# Polar metabolites in human K562 cells under mild folate depletion versus folate-replete culture

Human K562 erythroleukaemia cells were cultured for six days in RPMI containing either 100 nM folic acid (mild depletion) or 2,000 nM folic acid, and their polar metabolites were compared by HILIC LC-MS. Folate cofactors carry one-carbon units needed by thymidylate synthase, which converts dUMP to dTMP, and by two formyltransferase steps in de novo purine synthesis. Folate deficiency in people causes megaloblastic anaemia, which points to a particular sensitivity of red-cell precursors to this pathway. Departing from the usual account of this anaemia as a failure of DNA synthesis, the study proposes that folate depletion drives premature erythroid differentiation, with enhanced heme and hemoglobin synthesis, mediated by AICAR and protein kinase C.

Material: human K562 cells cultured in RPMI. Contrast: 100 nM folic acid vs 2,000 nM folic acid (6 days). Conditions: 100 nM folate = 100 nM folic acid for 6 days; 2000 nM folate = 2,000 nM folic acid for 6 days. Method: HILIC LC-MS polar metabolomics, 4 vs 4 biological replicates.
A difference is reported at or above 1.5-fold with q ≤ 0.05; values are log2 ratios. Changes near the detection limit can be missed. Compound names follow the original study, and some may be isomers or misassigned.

Of 133 compounds tested, 27 were higher and 29 lower in “100 nM folate” than in “2000 nM folate”.

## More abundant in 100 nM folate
• dUMP | +4.8, 4/4 agree
• PRPP | +3.5, 4/4 agree
• Phosphoethanolamine | +3.3, 4/4 agree
• AICAR | +2.4, 4/4 agree
• Hypotaurine | +2.3, 4/4 agree
• Glycineamide ribonucleotide | +1.9, 4/4 agree
• Phosphocreatine | +1.7, 4/4 agree
• Creatine | +1.6, 4/4 agree
• Taurine | +1.3, 4/4 agree
• N-Acetylaspartic acid | +1.3, 4/4 agree
• Alanine | +1.1, 4/4 agree
• myo-Inositol | +1.0, 4/4 agree
• Histidine | +1.0, 4/4 agree
• Sarcosine | +0.9, 4/4 agree
• Itaconic acid | +0.9, 4/4 agree
• Glucose | +0.9, 4/4 agree
• Pipecolic acid | +0.8, 4/4 agree
• Nicotinamide | +0.8, 4/4 agree
• Creatinine | +0.8, 3/3 agree
• Pyruvic acid | +0.8, 4/4 agree
• Dimethylglycine | +0.7, 4/4 agree
• Threonine | +0.7, 4/4 agree
• S-Adenosylmethionine | +0.7, 4/4 agree
• Acetoacetic acid | +0.6, 4/4 agree
• 2-Hydroxyglutaric acid | +0.6, 4/4 agree
• Pyridoxal | +0.6, 4/4 agree
• Cystine | +0.6, 4/4 agree

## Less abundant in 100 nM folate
• Guanosine | -3.3, 4/4 agree
• Guanine | -2.8, 3/3 agree
• N-Acetylserine | -2.4, 4/4 agree
• Hypoxanthine | -2.2, 3/3 agree
• N-Acetylglutamic acid | -2.1, 4/4 agree
• NADH | -1.9, 4/4 agree
• dTMP | -1.8, 4/4 agree
• CAR 4:0 | -1.4, 4/4 agree
• Choline | -1.3, 4/4 agree
• Glycerophosphocholine | -1.2, 4/4 agree
• 3-Methyl-2-oxopentanoic acid | -1.2, 4/4 agree
• ATP | -1.1, 4/4 agree
• GTP | -1.0, 4/4 agree
• Succinic acid | -1.0, 4/4 agree
• dATP | -1.0, 4/4 agree
• Cytidine | -1.0, 3/3 agree
• Lactic acid | -1.0, 4/4 agree
• N-Acetylglutamine | -1.0, 4/4 agree
• CDP | -0.9, 4/4 agree
• Erythrose 4-phosphate | -0.9, 4/4 agree
• dCTP | -0.8, 4/4 agree
• Phosphocholine | -0.8, 4/4 agree
• CTP | -0.8, 4/4 agree
• Orotic acid | -0.7, 4/4 agree
• Glucose 6-phosphate | -0.7, 4/4 agree
• Phosphoserine | -0.7, 4/4 agree
• UDP-hexose | -0.6, 4/4 agree
• N-Formylmethionine | -0.6, 4/4 agree
• CAR 3:0 | -0.6, 4/4 agree

The strongest rise is in dUMP while dTMP falls, as expected when thymidylate synthase lacks its folate cofactor. The purine pathway intermediates glycineamide ribonucleotide and AICAR, which sit just upstream of the folate-dependent steps, accumulate together with PRPP. Purine nucleotides, bases and nucleosides such as ATP, GTP, hypoxanthine, guanine and guanosine decrease, consistent with a block in de novo purine synthesis.